# Zea mays O81482 Eukaryotic translation initiation factor isoform 4E-2

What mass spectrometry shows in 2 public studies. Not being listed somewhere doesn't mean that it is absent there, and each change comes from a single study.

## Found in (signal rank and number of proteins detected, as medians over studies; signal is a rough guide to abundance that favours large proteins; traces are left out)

- root	#2000 of 5200 (1 study)

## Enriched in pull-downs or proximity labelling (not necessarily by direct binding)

- streptavidin pull-downs from shoot apices of maize plants treated with biotin vs streptavidin pull-downs from shoot apices of maize non-transgenic plants treated with biotin | FEA3-TurboID pull-down vs non-transgenic pull-down | quantified only in FEA3-Turbo (n=3)
- streptavidin pull-downs from shoot apices of maize plants treated with biotin vs streptavidin pull-downs from shoot apices of maize non-transgenic plants treated with biotin | BAM1D-TurboID pull-down vs non-transgenic pull-down | quantified only in BAM1D-Turbo (n=3)